== Rab8b – Ras-related protein Rab-8B in Mus musculus (entries 1 to 177 of 354) ==

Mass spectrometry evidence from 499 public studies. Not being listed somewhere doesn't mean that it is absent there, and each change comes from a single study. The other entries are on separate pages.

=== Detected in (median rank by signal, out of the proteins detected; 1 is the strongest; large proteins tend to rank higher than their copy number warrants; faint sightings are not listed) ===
mast cells | rank 96 of 6600 (1 study)
spinal cord macrophages | rank 270 of 8400 (1 study)
alveolar macrophages | rank 380 of 4000 (1 study)
J774A.1 cells | rank 570 of 5900 (1 study)
bone marrow-derived dendritic cells | rank 400 of 2900 (2 studies, 400 to 410)
bone marrow-derived dendritic cells (Mus musculus with Murine coronavirus) | rank 390 of 2600 (1 study)
peritoneal macrophages | rank 640 of 6800 (1 study)
blood myeloid cells | rank 660 of 6000 (1 study)
macrophages | rank 640 of 5500 (2 studies, 370 to 900)
Hoxb8-derived macrophages | rank 620 of 5100 (2 studies, 420 to 820)
liver-recruited macrophages | rank 650 of 4600 (1 study)
splenic red pulp macrophages | rank 780 of 6400 (1 study)
Hoxb8-derived neutrophils | rank 620 of 3900 (1 study)
cultured microglia | rank 850 of 7000 (1 study)
N9 microglia | rank 820 of 6300 (1 study)
hematopoietic progenitor cells | rank 850 of 6600 (1 study)
leukemia stem cells | rank 830 of 6100 (2 studies, 630 to 1000)
bone marrow inflammatory monocytes | rank 870 of 6700 (1 study)
preosteoclasts | rank 830 of 5600 (1 study)
γδT17 cells | rank 890 of 6100 (1 study)
IMG microglial cells | rank 1000 of 7700 (2 studies, 810 to 1200)
bone marrow-derived macrophages | rank 760 of 4300 (12 studies, middle half 470 to 1100)
lung endothelial cells | rank 360 of 900 (1 study)
small intestine epithelium | rank 840 of 4900 (1 study)
circle of Willis | rank 800 of 4000 (1 study)
frontal cortex | rank 810 of 4000 (2 studies, 310 to 1300)
skeletal muscle endothelial cells | rank 370 of 810 (1 study)
sciatic nerve | rank 960 of 5500 (6 studies, 850 to 1500)
Th17 cells | rank 900 of 4600 (2 studies, 240 to 1600)
bone marrow-derived macrophages (Mus musculus with Mycobacterium avium) | rank 620 of 2100 (1 study)
heart endothelial cells | rank 410 of 820 (1 study)
gonadal white adipocytes | rank 1300 of 7600 (1 study)
intestinal epithelial cells | rank 1300 of 7300 (1 study)
visceral adipose tissue | rank 1400 of 8700 (1 study)
bone marrow monocytes | rank 990 of 4100 (1 study)
microglia | rank 1200 of 5600 (10 studies, middle half 900 to 1400)
CD8+ T cells | rank 1300 of 6500 (14 studies, middle half 1200 to 1600)
immortalized macrophages | rank 940 of 3400 (2 studies, 690 to 1200)
BMA3.1A7 cells | rank 1200 of 5500 (1 study)
intestinal dendritic cells | rank 390 of 580 (1 study)
RAW264.7 cells | rank 1200 of 5100 (4 studies, 600 to 1700)
T cells | rank 1300 of 6100 (3 studies, 1200 to 2200)
bone marrow neutrophils | rank 1100 of 4000 (3 studies, 960 to 1300)
tendon | rank 1000 of 3600 (1 study)
natural killer cells | rank 1200 of 4600 (2 studies, 1100 to 1200)
pluripotent stem cells | rank 1400 of 7000 (1 study)
CD4+ T cells | rank 1500 of 7100 (7 studies, 850 to 2500)
hypothalamus | rank 1200 of 5000 (8 studies, middle half 1100 to 1600)
reticulocytes | rank 780 of 1900 (1 study)
lung | rank 1400 of 5700 (19 studies, middle half 1100 to 2100)
subcutaneous white adipose tissue | rank 1400 of 6100 (3 studies, 1300 to 4300)
lung neutrophils | rank 1100 of 4000 (2 studies, 700 to 1600)
brainstem | rank 1300 of 5000 (2 studies, 910 to 1700)
monocytic MDSCs | rank 820 of 1900 (1 study)
pancreatic ductal adenocarcinoma xenograft (Homo sapiens with Mus musculus) | rank 1000 of 2800 (1 study)
bone marrow | rank 1300 of 4400 (4 studies, 1100 to 3500)
dorsal root ganglion | rank 1800 of 7900 (3 studies, 1400 to 1900)
abscess interface (Mus musculus with Staphylococcus aureus) | rank 940 of 2200 (1 study)
activated CD4+ T cells | rank 1400 of 4800 (1 study)
astrocytes | rank 1700 of 6800 (2 studies, 780 to 2600)
activated B cells | rank 1800 of 7800 (2 studies, 970 to 2600)
posterior presomitic mesoderm | rank 1800 of 7400 (1 study)
C2C12 cells | rank 1700 of 7200 (1 study)
olfactory bulb | rank 1500 of 5200 (2 studies, 1400 to 1600)
MEF cells | rank 1500 of 5100 (1 study)
tenocytes | rank 1700 of 6200 (1 study)
mesangial cells | rank 1200 of 3500 (1 study)
kidney abscess (Mus musculus with Staphylococcus aureus) | rank 960 of 2100 (1 study)
thoracic aorta | rank 1900 of 7900 (1 study)
nucleus accumbens | rank 1200 of 3400 (2 studies, 1000 to 1500)
peripheral nerve | rank 1200 of 2900 (1 study)
neural progenitor cells | rank 1700 of 6300 (1 study)
spleen | rank 1800 of 6300 (12 studies, middle half 1200 to 2100)
stomach | rank 2000 of 8000 (2 studies, 1600 to 2400)
activated splenocytes | rank 1600 of 5000 (1 study)
thymus | rank 2000 of 7800 (3 studies, 1900 to 3500)
paw skin | rank 1900 of 6900 (2 studies, 1800 to 2000)
anterior presomitic mesoderm | rank 2000 of 7500 (1 study)
adipose tissue | rank 1900 of 6500 (1 study)
hippocampus | rank 1600 of 4400 (38 studies, middle half 1400 to 1900)
peritoneal exudate cells | rank 1600 of 4700 (1 study)
saliva | rank 1200 of 2700 (1 study)
naive CD8+ T cells | rank 1700 of 4700 (2 studies, 1300 to 2000)
BV-2 cells | rank 1900 of 6200 (3 studies, 1800 to 2700)
mIMCD3 cells | rank 1800 of 5400 (1 study)
oocytes | rank 1700 of 4700 (2 studies, 950 to 2400)
cerebellum | rank 1600 of 4400 (8 studies, middle half 1500 to 2100)
T-cell blasts | rank 1600 of 4100 (1 study)
brain | rank 1900 of 5800 (32 studies, middle half 1400 to 2300)
spinal cord | rank 1500 of 3400 (4 studies, 1300 to 1700)
glomerular endothelial cells | rank 1600 of 4000 (1 study)
thalamus | rank 2400 of 8800 (1 study)
spinal cord stem cell cultures | rank 1800 of 4900 (1 study)
cardiac endothelial cells | rank 1200 of 2100 (1 study)
intestine | rank 2300 of 7800 (2 studies, 1100 to 3500)
bEnd.3 cells | rank 1900 of 5300 (2 studies, 1500 to 2300)
cardiomyocytes | rank 1900 of 5500 (1 study)
primary neurons | rank 2500 of 9200 (1 study)
subcutaneous adipose tissue | rank 2100 of 6200 (2 studies, 1700 to 2400)
cortex | rank 2000 of 5400 (2 studies, 1500 to 2400)
naive CD4+ T cells | rank 1700 of 3800 (2 studies, 1600 to 1700)
pulmonary artery smooth muscle cells | rank 1300 of 2200 (1 study)
epididymal white adipose tissue | rank 1900 of 4800 (5 studies, 1200 to 3200)
MutuDC cells | rank 2200 of 6400 (1 study)
skin | rank 2000 of 5500 (2 studies, 1300 to 2800)
cytotoxic T cells | rank 2200 of 6600 (5 studies, 1800 to 2700)
peritoneal mast cells | rank 1900 of 4700 (1 study)
kidney glomerulus | rank 2600 of 8800 (1 study)
NIH-3T3 cells | rank 1800 of 4300 (3 studies, 470 to 2900)
neuroblastoma tumor | rank 2500 of 8200 (2 studies, 2500 to 2600)
cortical astrocytes | rank 2300 of 6500 (1 study)
forebrain | rank 2500 of 7600 (1 study)
dentate gyrus | rank 1800 of 3800 (2 studies, 1700 to 1800)
immortalized bone marrow-derived macrophages | rank 1900 of 4400 (5 studies, 900 to 2700)
Ba/F3 cells | rank 2100 of 5300 (2 studies, 1900 to 2300)
pelvis | rank 2300 of 6100 (1 study)
femur | rank 2300 of 6200 (1 study)
testis | rank 2100 of 5200 (7 studies, 1200 to 5700)
cerebral cortex | rank 2100 of 5000 (13 studies, middle half 1900 to 3200)
kidney | rank 2300 of 5900 (14 studies, middle half 1700 to 3100)
B cells | rank 2300 of 6000 (3 studies, 1300 to 3500)
brain endothelial cells | rank 1800 of 3700 (4 studies, 300 to 3000)
aorta | rank 2000 of 4400 (3 studies, 150 to 2900)
cancer-associated fibroblasts | rank 2200 of 5500 (1 study)
hippocampal CA pyramidal cell layer | rank 1900 of 3800 (1 study)
synovial fluid | rank 1400 of 2000 (1 study)
colon | rank 2800 of 8200 (4 studies, 980 to 3600)
superior mesenteric artery | rank 1500 of 2400 (1 study)
striatum | rank 2300 of 5700 (7 studies, 300 to 2900)
marginal zone B cells | rank 2200 of 4900 (1 study)
splenic marginal zone B cells | rank 2200 of 4900 (1 study)
AML cells | rank 2300 of 5600 (1 study)
back skin | rank 1900 of 3600 (1 study)
liver endothelial cells | rank 2000 of 4100 (1 study)
lymph node T cells | rank 2600 of 7000 (1 study)
sperm | rank 1900 of 3800 (2 studies, 1700 to 2100)
embryonic fibroblasts | rank 2500 of 6400 (17 studies, middle half 1900 to 3100)
somites | rank 2800 of 7500 (1 study)
cortical GFP-negative cells | rank 2000 of 3900 (2 studies, 1800 to 2200)
neural stem cells | rank 2000 of 4000 (3 studies, 2000 to 2300)
Th2 cells | rank 2700 of 7200 (2 studies, 1100 to 4300)
forearm bone | rank 2600 of 6400 (1 study)
kidney tubules | rank 2500 of 6100 (2 studies, 2400 to 2700)
Hoxb8 progenitor cells | rank 2200 of 4800 (1 study)
blood basophils | rank 2000 of 3700 (1 study)
liver sinusoidal endothelial cells | rank 2600 of 6500 (1 study)
corpus callosum | rank 2300 of 5100 (2 studies, 2000 to 2600)
podocytes | rank 1900 of 3500 (1 study)
blood progenitor cells | rank 3000 of 8300 (1 study)
glomerulus | rank 2200 of 4200 (5 studies, 650 to 3200)
preMegE bone marrow progenitors | rank 2200 of 4200 (1 study)
calvaria | rank 2300 of 4600 (1 study)
brown adipose tissue | rank 2600 of 6000 (5 studies, 2000 to 3700)
aortic root | rank 1700 of 2400 (1 study)
MH22a cells | rank 2700 of 6300 (1 study)
calvarial osteoblasts | rank 2400 of 4800 (1 study)
spleen B cells | rank 2700 of 5900 (2 studies, 1900 to 3400)
colon (Mus musculus with Citrobacter rodentium) | rank 2400 of 4700 (1 study)
muscle | rank 2100 of 3500 (2 studies, 1800 to 2300)
forebrain excitatory neurons | rank 2400 of 4700 (1 study)
retina | rank 2500 of 4800 (7 studies, 1800 to 2900)
embryonic cerebral cortex | rank 2800 of 6200 (2 studies, 2000 to 3700)
ventral tegmental area | rank 2000 of 3200 (1 study)
gastric epithelial cells | rank 2400 of 4400 (1 study)
GT1-7 cells | rank 2200 of 3700 (1 study)
dentate gyrus granule cell layer | rank 2200 of 3700 (1 study)
cultured hippocampal neurons | rank 2500 of 4400 (1 study)
osteoclasts | rank 2200 of 3400 (1 study)
midbrain | rank 2700 of 5100 (1 study)
round spermatids | rank 2900 of 6100 (2 studies, 2700 to 3200)
cortical cultures (Mus musculus with Human alphaherpesvirus 1) | rank 2400 of 4100 (1 study)
muscle-tendon junction | rank 2200 of 3400 (1 study)
fibroblasts | rank 3300 of 7900 (1 study)
late 1-cell embryo | rank 2700 of 5200 (2 studies, 2400 to 3100)
C2C12 myotubes | rank 2700 of 5300 (2 studies, 1800 to 3700)
inhibitory forebrain neurons | rank 2300 of 3800 (1 study)
muscle stem cells | rank 2900 of 5900 (2 studies, 1600 to 4200)